Title: Caenorhabditis elegans 3-hydroxyacyl-CoA dehydrogenase NAD binding domain-containing protein (CELE_F21C10.10)

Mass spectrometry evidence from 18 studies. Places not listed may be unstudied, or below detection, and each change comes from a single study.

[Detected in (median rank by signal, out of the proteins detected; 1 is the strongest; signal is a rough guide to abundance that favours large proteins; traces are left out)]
- whole body | no. 2400 of 4900 (4 studies, 1100 to 3200)
- whole organism | no. 2300 of 4500 (5 studies, 1800 to 2900)
- young adult | no. 2700 of 5200 (2 studies, 2200 to 3300)
- whole animal | no. 3000 of 5500 (2 studies, 2900 to 3100)

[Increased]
- adult day 5 vs adult day 1 — single whole adult Caenorhabditis elegans worms — 2.3-fold (n=11)
- UV-B (60 mJ/cm2, 6 h) vs mock treatment — whole L1 larvae of Caenorhabditis elegans (wild type N2) — 5.2-fold (n=5)
- UV-B (60 mJ/cm2, 6 h) vs mock treatment — whole L1 larvae of Caenorhabditis elegans lin-52(n771) mutants — 5-fold (n=5)
- added Sip1 vs no added chaperone — insoluble fraction of lysate from non-synchronized hsp-17 deletion Caenorhabditis elegans heated at 37 °C — 4.3-fold (n=4)
- daf-2(e1370) vs wild type, both at day 15 of adulthood — whole adult C. elegans worms — 2.5-fold (n=4)
- ncl-1 RNAi vs control RNAi at adult day 2 — whole adult Caenorhabditis elegans worms fed E. coli HT115 — 1.6-fold (n=5)
- adult day 12 vs adult day 2, both control RNAi — whole adult Caenorhabditis elegans worms fed E. coli HT115 — 2.1-fold (n=5)
- metformin (100 mM) vs untreated, in wild-type worms — whole wild-type Caenorhabditis elegans worms grown on E. coli — 1.8-fold (n=3)
- cisplatin (300 ug/ml, 6 h) vs untreated, in sek-1 mutants — 1-day-old adult Caenorhabditis elegans sek-1 mutant worms — 1.7-fold (n=4)

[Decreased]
- adult day 10 vs adult day 5 — single whole adult Caenorhabditis elegans worms — 1.5-fold (n=10)
- L3 larvae (exiting dauer) vs dauer larvae — whole daf-2(e1370) mutant Caenorhabditis elegans larvae — quantified only in dauer (n=3)
- day 6 vs day 0, wild type — insoluble protein aggregates from Caenorhabditis elegans — 1.7-fold (n=3)
- day 15 vs day 1 of adulthood, wild type — whole adult C. elegans worms — 5.2-fold (n=4)
- vhl-1(ok161) mutant vs wild type — young adult Caenorhabditis elegans worms — 21-fold (n=3)

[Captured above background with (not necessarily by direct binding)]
- Hsp16.2 pull-down vs pre-immune serum control, at 20 °C — antiserum co-immunoprecipitations from lysate of mixed-stage Caenorhabditis elegans worms — quantified only in Hsp16.2 20 °C (n=3)
- Sip1 pull-down vs pre-immune serum control, at 37 °C — antiserum co-immunoprecipitations from lysate of mixed-stage Caenorhabditis elegans worms — quantified only in Sip1 37 °C (n=3)
- Hsp16.2 pull-down vs pre-immune serum control, at 37 °C — antiserum co-immunoprecipitations from lysate of mixed-stage Caenorhabditis elegans worms — quantified only in Hsp16.2 37 °C (n=3)